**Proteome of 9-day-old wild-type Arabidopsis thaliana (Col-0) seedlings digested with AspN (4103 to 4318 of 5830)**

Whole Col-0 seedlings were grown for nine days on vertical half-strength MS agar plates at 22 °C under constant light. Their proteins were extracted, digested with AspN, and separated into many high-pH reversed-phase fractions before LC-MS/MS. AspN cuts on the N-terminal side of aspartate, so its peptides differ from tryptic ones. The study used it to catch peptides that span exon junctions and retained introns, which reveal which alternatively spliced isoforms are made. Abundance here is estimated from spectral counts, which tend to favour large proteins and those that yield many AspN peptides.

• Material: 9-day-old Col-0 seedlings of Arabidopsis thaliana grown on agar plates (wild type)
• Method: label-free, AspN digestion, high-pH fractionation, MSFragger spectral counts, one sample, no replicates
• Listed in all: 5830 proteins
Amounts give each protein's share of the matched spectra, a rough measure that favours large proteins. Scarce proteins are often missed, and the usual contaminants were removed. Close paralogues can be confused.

Nicastrin (At3g52640/At3g52650) [Q8GUM5]: 35 ppm; Mitogen-activated protein kinase kinase kinase 1 (MEKK1) [Q39008]: 35 ppm; PHD finger protein At3g20280 (At3g20280) [Q5PNS0]: 35 ppm; RNA polymerase II C-terminal domain phosphatase-like 2 (CPL2) [Q5YDB5]: 35 ppm; (thale cress) hypothetical protein (At5g13310) [AT5G13310]: 35 ppm; Methylcrotonoyl-CoA carboxylase beta chain, mitochondrial (MCCB) [Q9LDD8]: 35 ppm; DCD (Development and Cell Death) domain protein (At5g61910) [AT5G61910]: 35 ppm; (thale cress) hypothetical protein (At1g56420) [AT1G56420]: 35 ppm; Nudix hydrolase 19, chloroplastic (NUDT19) [Q94A82]: 35 ppm; Alpha-L-fucosidase 3 (FXG1) [Q9FXE5]: 35 ppm; Endoplasmic reticulum oxidoreductin-2 (AERO2) [Q7X9I4]: 35 ppm; Carotene epsilon-monooxygenase, chloroplastic (CYP97C1) [Q6TBX7]: 35 ppm; NADPH:quinone oxidoreductase (NQR) [Q9LK88]: 35 ppm; Small ribosomal subunit protein uS4z (RPS9B) [Q9LXG1]: 35 ppm; Hypoxia Responsive Universal Stress Protein 1 (HRU1) [AT3G03270]: 35 ppm; 3-ketoacyl-CoA synthase 10 (FDH) [Q570B4]: 35 ppm; Peptidyl-prolyl cis-trans isomerase FKBP20-1 (FKBP20-1) [Q9M2S7]: 35 ppm; Protein WVD2-like 1 (WDL1) [Q8GYX9]: 35 ppm; AT3g04650/F7O18_13 (At3g04650) [AT3G04650]: 35 ppm; Remorin 1.4 (REM1.4) [Q9FFA5]: 35 ppm; Serine/threonine-protein kinase WNK1 (WNK1) [Q9CAV6]: 35 ppm; KONJAC 2 (KJC2) [AT2G04650]: 35 ppm; MLP-like protein 34 (MLP34) [Q9SSK7]: 35 ppm; Ubiquitin carboxyl-terminal hydrolase 2 (UCH2) [O04482]: 35 ppm; GDSL esterase/lipase At1g28640 (At1g28640) [P0C8Z7]: 35 ppm; deoxyribonucleoside kinase (AtdNK) [AT1G72040.1]: 35 ppm.
Golgi SNAP receptor complex member 1-1 (GOS11) [Q9LMP7]: 35 ppm; Arogenate dehydrogenase 2, chloroplastic (TYRAAT2) [Q9LMR3]: 35 ppm; MadA2 [AT5G01970.1]: 35 ppm; Probable serine/threonine-protein kinase WNK4 (WNK4) [Q9LVL5]: 35 ppm; LisH and RanBPM domains containing protein (At1g06060) [AT1G06060]: 35 ppm; Pre-mRNA-processing protein 40C (PRP40C) [Q9LT25]: 35 ppm; Cytochrome P450 71B6 (CYP71B6) [O65787]: 35 ppm; DNA polymerase zeta catalytic subunit (REV3) [Q766Z3]: 35 ppm; Early nodulin-like protein 18 (ENODL18) [O82083]: 35 ppm; G-type lectin S-receptor-like serine/threonine-protein kinase At4g11900 (At4g11900) [Q9T058]: 35 ppm; Uncharacterized protein (At5g08400) [AT5G08400]: 35 ppm; Uncharacterized zinc finger CCHC domain-containing protein At4g19190 (At4g19190) [Q8VZ67]: 35 ppm; Large ribosomal subunit protein eL32z (RPL32A) [P49211]: 35 ppm; Nuclear pore complex protein NUP93B (NUP93B) [F4J284]: 35 ppm; AT-hook motif nuclear-localized protein 1 (AHL1) [Q8VYJ2]: 35 ppm; Uncharacterized protein (At4g29700) [AT4G29700]: 35 ppm; Basic leucine zipper 25 (BZIP25) [Q9M1G6]: 35 ppm; Protein FAR-RED ELONGATED HYPOCOTYL 3 (FHY3) [Q9LIE5]: 35 ppm; Histidine-containing phosphotransfer protein 1 (AHP1) [Q9ZNV9]: 35 ppm; AP-5 complex subunit beta-like protein (At3g19870) [AT3G19870]: 35 ppm; REF/SRPP-like protein At1g67360 (At1g67360) [Q9FYF7]: 35 ppm; G-type lectin S-receptor-like serine/threonine-protein kinase At1g61370 (At1g61370) [O64783]: 35 ppm; At3g05625 (At3g05625) [AT3G05625]: 35 ppm; AT5g26280/T19G15_130 (At5g26280) [AT5G26280]: 35 ppm; NAD(P)H-quinone oxidoreductase subunit U, chloroplastic (ndhU) [Q84VQ4]: 35 ppm; F-actin-capping protein subunit alpha (At3g05520) [O82631]: 35 ppm.
HYCCIN 2 (HYC2) [AT5G64090]: 35 ppm; Uncharacterized protein (At2g21195) [AT2G21195]: 35 ppm; Uncharacterized protein At5g61040 (At5g61040) [AT5G61040]: 35 ppm; Ankyrin repeat family protein (At4g19150) [AT4G19150]: 35 ppm; tRNA-dihydrouridine synthase (At3g63510) [AT3G63510]: 35 ppm; soluble epoxide hydrolase (ATSEH) [AT2G26740.1]: 35 ppm; Pre-mRNA-processing factor 39-2 (PRP39-2) [F4KHG8]: 35 ppm; Probable protein S-acyltransferase 23 (PAT23) [Q3EC11]: 35 ppm; nuclear Dbf2-related 1 (NDR1) [AT4G14350.1]: 35 ppm; Uracil-DNA glycosylase, mitochondrial (UNG) [Q9LIH6]: 35 ppm; RNA-binding protein BRN2 (BRN2) [Q8GZ26]: 35 ppm; Regulatory protein RecX (At3g13226) [AT3G13226]: 35 ppm; Uncharacterized protein (At1g64050) [AT1G64050]: 35 ppm; Dihydrodipicolinate reductase-like protein CRR1, chloroplastic (DAPB3) [Q9FJ82]: 35 ppm; pFDCC methylesterase MES16 (MES16) [O23512]: 35 ppm; Remorin 4.1 (REM4.1) [Q93YN8]: 35 ppm; Protein high chlorophyll fluorescent 107 (HCF107) [Q8RWG2]: 35 ppm; Receptor-like protein kinase BRI1-like 3 (BRL3) [Q9LJF3]: 35 ppm; Transducin/WD40 repeat-like superfamily protein (At1g20540) [AT1G20540]: 35 ppm; AFG1-like ATPase family protein (At2g25530) [AT2G25530]: 35 ppm; ADP-glucose phosphorylase (At5g18200) [Q9FK51]: 35 ppm; Endoglucanase 17 (At4g02290) [O81416]: 35 ppm; Serine/arginine-rich splicing factor RS2Z32 (RS2Z32) [Q9FYB7]: 35 ppm; Protein MEI2-like 5 (ML5) [Q8VWF5]: 35 ppm; Photosystem II 10 kDa polypeptide, chloroplastic (PSBR) [P27202]: 35 ppm; Probable transcription factor At3g04930 (At3g04930) [Q9CAV7]: 35 ppm.
RNA polymerase I subunit 43 (RPAC43) [AT1G60620]: 35 ppm; Glutathione S-transferase U25 (GSTU25) [Q9SHH7]: 35 ppm; Uncharacterized protein At1g01930 (At1g01930) [AT1G01930]: 35 ppm; Transcription initiation factor TFIID subunit 13 (TAF13) [Q6NQH4]: 35 ppm; Nucleolar complex-associated protein 2 (NOC2) [Q9ZPV5]: 35 ppm; Leucine-rich repeat extensin-like protein 3 (LRX3) [Q9T0K5]: 35 ppm; Mitogen-activated protein kinase kinase 6 (MKK6) [Q9FJV0]: 35 ppm; Small ribosomal subunit protein eS25w (RPS25E) [Q9T029]: 35 ppm; Class V chitinase (ChiC) [O81862]: 35 ppm; ADP-ribosylation factor-like protein 8a (ARL8A) [Q8VY57]: 35 ppm; AP-4 complex subunit mu (AP4M) [Q9SB50]: 35 ppm; YTH domain-containing protein ECT3 (ECT3) [F4K1Z0]: 35 ppm; Probable protein phosphatase 2C 64 (PP2C64) [Q5PNS9]: 35 ppm; Probable cysteine protease RD19C (RD19C) [Q9SUL1]: 35 ppm; GPN3 [AT4G12790]: 35 ppm; Protein OBERON 3 (OBE3) [Q94B71]: 35 ppm; Mitochondrial glycoprotein family protein (At2g41600) [AT2G41600]: 35 ppm; Riboflavin biosynthesis protein PYRR, chloroplastic (PYRR) [Q9STY4]: 35 ppm; Calmodulin-like protein 5 (CML5) [O22845]: 35 ppm; (thale cress) hypothetical protein (At3g15290) [AT3G15290]: 35 ppm; PLATINUM SENSITIVE 2 LIKE, Suppressor of MEK 1 (SMEK1) [AT3G06670.1]: 35 ppm; ARABIDOPSIS THALIANA TRIACYLGLYCEROL LIPASE-LIKE 1, triacylglycerol lipase-like 1 (TLL1) [AT1G45201.1]: 35 ppm; Histone-lysine N-methyltransferase, H3 lysine-9 specific SUVH6 (SUVH6) [Q8VZ17]: 35 ppm; Cysteine protease XCP2 (XCP2) [Q9LM66]: 35 ppm; secreted aspartic protease 1 (SAP1) [AT1G03230.1]: 35 ppm; Non-specific phospholipase C1 (NPC1) [Q8L7Y9]: 35 ppm.
Probable E3 ubiquitin-protein ligase ARI1 (ARI1) [Q949V6]: 35 ppm; Polyadenylate-binding protein-interacting protein 2 (CID2) [Q94AR4]: 35 ppm; 26S proteasome regulatory subunit 8 homolog B (RPT6B) [Q94BQ2]: 35 ppm; Probable beta-1,3-galactosyltransferase 4 (B3GALT4) [Q8LEJ9]: 35 ppm; Pyrroline-5-carboxylate reductase (PROC1) [P54904]: 35 ppm; non-specific serine/threonine protein kinase (At3g17350) [AT3G17350]: 35 ppm; Protein-L-isoaspartate O-methyltransferase 1 (PIMT1) [Q42539]: 35 ppm; Uncharacterized protein (At3g07440) [AT3G07440]: 35 ppm; RING/U-box superfamily protein (At3g06330) [AT3G06330]: 35 ppm; S-sulfo-L-cysteine synthase (O-acetyl-L-serine-dependent), chloroplastic (CS26) [O22682]: 35 ppm; Zinc finger CCCH domain-containing protein 32 (At2g47850) [Q84W91]: 35 ppm; Homeobox protein HAT3.1 (HAT3.1) [Q04996]: 35 ppm; Acyl carrier protein 3, mitochondrial (MTACP2) [Q9FGJ4]: 35 ppm; PRP4 KINASE A (PRP4KA) [AT3G25840]: 35 ppm; Phenylalanine ammonia-lyase 4 (PAL4) [Q9SS45]: 35 ppm; NAD-capped RNA hydrolase DXO1 (DXO1) [Q8RY73]: 35 ppm; [Pyruvate dehydrogenase (acetyl-transferring)] kinase, mitochondrial (PDK) [Q9SBJ1]: 35 ppm; Isoamylase 1, chloroplastic (ISA1) [O04196]: 35 ppm; Ornithine aminotransferase, mitochondrial (DELTA-OAT) [Q9FNK4]: 35 ppm; Phenylalanine ammonia-lyase 3 (PAL3) [P45725]: 35 ppm; Large ribosomal subunit protein uL1c (RPL1) [Q9LY66]: 35 ppm; ABC transporter B family member 15 (ABCB15) [Q9LHD1]: 35 ppm; Protein LNK3 (LNK3) [Q9LHH5]: 35 ppm; ABC transporter C family member 4 (ABCC4) [Q7DM58]: 35 ppm; Presequence protease 2, chloroplastic/mitochondrial (PREP2) [Q8VY06]: 35 ppm; COUMARIN SYNTHASE (COSY) [AT1G28680]: 35 ppm.
Uncharacterized protein (At5g56850) [AT5G56850]: 35 ppm; Polygalacturonase Clade F 15 (PGF15) [AT5G41870]: 35 ppm; Protein ACTIVITY OF BC1 COMPLEX KINASE 3, chloroplastic (ABC1K3) [Q9MA15]: 35 ppm; Serine/threonine-protein kinase VPS15 (VPS15) [Q9M0E5]: 35 ppm; E3 ubiquitin-protein ligase listerin (At5g58410) [Q9FGI1]: 35 ppm; Pentatricopeptide repeat-containing protein At5g50280, chloroplastic (EMB1006) [Q9FGR7]: 35 ppm; Copper chaperone for superoxide dismutase, chloroplastic/cytosolic (CCS) [Q9LD47]: 35 ppm; Uncharacterized TPR repeat-containing protein At2g32450 (At2g32450) [Q8S8L9]: 35 ppm; ATPase family AAA Domain-containing protein 3A1, SHOT1 Binding ATPase 1 (SBA1) [AT3G03060]: 35 ppm; DNA repair protein UVH3 (UVH3) [Q9ATY5]: 35 ppm; Elongation factor Ts, mitochondrial (EFTS) [Q5XF75]: 35 ppm; Threonine--tRNA ligase, chloroplastic/mitochondrial 2 (EMB2761) [F4IFC5]: 35 ppm; 4-coumarate--CoA ligase 4 (4CL4) [Q9LU36]: 35 ppm; Small RNA 2'-O-methyltransferase (HEN1) [Q9C5Q8]: 35 ppm; Metallo-beta-lactamase family protein (At4g33540) [AT4G33540]: 35 ppm; Proteasome subunit alpha type-3 (PAG1) [O23715]: 35 ppm; At5g64430 (At5g64430) [AT5G64430]: 35 ppm; Calmodulin-interacting protein 111 (CIP111) [Q9LET7]: 35 ppm; Leucine-rich repeat receptor-like serine/threonine-protein kinase BAM1 (BAM1) [O49545]: 35 ppm; Calmodulin-binding transcription activator 5 (CAMTA5) [O23463]: 35 ppm; Pre-mRNA-processing protein 40B (PRP40B) [F4JCC1]: 35 ppm; Probable prolyl 4-hydroxylase 4 (P4H4) [Q8LAN3]: 35 ppm; Uncharacterized protein At4g10930 (At4g10930) [Q8L7I1]: 35 ppm; DNA-directed RNA polymerase III subunit RPC9 (At5g62950) [AT5G62950]: 35 ppm; Calmodulin-binding transcription activator 1 (CAMTA1) [Q9FY74]: 35 ppm; Ferredoxin C 2, chloroplastic (FDC2) [Q9C7Y4]: 35 ppm.
Vacuolar ATPase assembly protein VMA22 (At1g20770) [AT1G20770]: 35 ppm; Carboxylesterase 20 (CXE20) [Q9LVB8]: 35 ppm; Uridine kinase-like protein 4 (UKL4) [O65583]: 35 ppm; ARABIDOPSIS ACTIN 1, actin 1 (ACT1) [AT2G37620.1]: 35 ppm; Paired amphipathic helix protein Sin3-like 2 (SNL2) [Q9LFQ3]: 35 ppm; ATP-dependent RNA helicase DEAH13 (FAS4) [Q9C813]: 35 ppm; SMP-LTD domain-containing protein (At1g73200) [AT1G73200]: 35 ppm; Peroxidase 67 (PER67) [Q9LVL2]: 35 ppm; Cytochrome b5 isoform A (CB5-A) [Q9FDW8]: 35 ppm; Methyl-CpG-binding domain-containing protein 9 (MBD9) [Q9SGH2]: 35 ppm; Protein SCAR3 (SCAR3) [Q9LP46]: 35 ppm; Pathogenesis-related protein 5 (At1g75040) [P28493]: 35 ppm; Uncharacterized protein (At5g64690) [AT5G64690]: 35 ppm; Probable methyltransferase PMT1 (At3g23300) [Q8H118]: 35 ppm; Soluble inorganic pyrophosphatase 4 (PPA4) [Q9LFF9]: 35 ppm; Subtilisin-like protease SBT2.6 (SBT2.6) [Q9SZV5]: 35 ppm; Protein FORGETTER 1 (FGT1) [F4IF36]: 35 ppm; MAGL12 [AT3G62860.1]: 35 ppm; Poly [ADP-ribose] polymerase 1 (PARP1) [Q9ZP54]: 35 ppm; CHROMOSOME TRANSMISSION FIDELITY 18 (CTF18) [AT1G04730.1]: 35 ppm; Kinesin-like protein (At4g26660) [AT4G26660]: 35 ppm; TON1 Recruiting Motif 4, LONGIFOLIA 3 (LNG3) [AT1G74160]: 35 ppm; EAR motif-Containing Adaptor Protein (ECAP) [AT3G58110.1]: 35 ppm; Putative cadmium/zinc-transporting ATPase HMA4 (HMA4) [O64474]: 35 ppm; Putative MO25-like protein At4g17270 (At4g17270) [Q9M0M4]: 35 ppm; Protein BIIDXI (BDX) [Q8LAR0]: 35 ppm.
RRM domain-containing protein (At3g56510) [AT3G56510]: 35 ppm; Probable protein phosphatase 2C 22 (At2g25620) [Q9SLA1]: 35 ppm; ATM-like protein (At4g36080) [AT4G36080]: 35 ppm; BAG family molecular chaperone regulator 4 (BAG4) [Q8RX71]: 35 ppm; Histidine--tRNA ligase, cytoplasmic (At3g02760) [F4IYF8]: 35 ppm; ATPase GET3D, chloroplastic (GET3D) [Q6DYE4]: 35 ppm; Eukaryotic translation initiation factor 5A-1 (ELF5A-1) [Q9XI91]: 35 ppm; COP9 signalosome complex subunit 5b (CSN5B) [Q9FVU9]: 35 ppm; THO complex subunit 2 (THO2) [F4IAT2]: 35 ppm; MAGL16 [AT5G19290.1]: 35 ppm; Probable pectinesterase/pectinesterase inhibitor 34 (PME34) [Q9M3B0]: 35 ppm; Protein MEMO1 (At2g25280) [AT2G25280]: 35 ppm; Nuclear pore complex protein NUP155 (NUP155) [F4HXV6]: 35 ppm; CO(2)-response secreted protease (CRSP) [Q9LNU1]: 35 ppm; DNAJ heat shock family protein (At4g28480) [AT4G28480]: 35 ppm; Indole-3-acetic acid-amido synthetase GH3.10 (GH3.10) [Q9ZNS2]: 35 ppm; Protein EDS1 (EDS1) [Q9SU72]: 35 ppm; AT4g27310/M4I22_120 (At1g13990) [AT1G13990]: 35 ppm; IAN9-ASSOCIATED PROTEIN1 (IAP1) [AT1G18660]: 35 ppm; Bifunctional protein FolD 1, mitochondrial (FOLD1) [A2RVV7]: 35 ppm; Protein CONSERVED ONLY IN THE GREEN LINEAGE 160, chloroplastic (CGL160) [O82279]: 35 ppm; Putative 1-phosphatidylinositol-3-phosphate 5-kinase FAB1D (FAB1D) [Q9XID0]: 35 ppm; WD repeat domain-containing protein 83 (At5g64730) [AT5G64730]: 35 ppm; Early nodulin-like protein 8 (ENODL8) [Q6NLD7]: 35 ppm; Protein PSK SIMULATOR 1 (PSI1) [Q9XID5]: 35 ppm; Pterin-4-alpha-carbinolamine dehydratase 2, mitochondrial (PDL2) [Q6QJ72]: 35 ppm.
Kinesin-like protein KIN-4A (KIN4A) [Q8GS71]: 35 ppm; Cullin-4 (CUL4) [Q8LGH4]: 35 ppm; Early nodulin-like protein 13 (ENODL13) [Q8LC95]: 35 ppm; Protein TORMOZ EMBRYO DEFECTIVE (TOZ) [Q9LFE2]: 35 ppm; ABC transporter B family member 29, chloroplastic (ABCB29) [Q9LZB8]: 35 ppm; Protein TIFY 8 (TIFY8) [Q84MB2]: 35 ppm; Transcription initiation factor IIF subunit alpha (RAP74) [Q9SU25]: 35 ppm; Glucan endo-1,3-beta-glucosidase 10 (At5g42100) [Q9FHX5]: 35 ppm.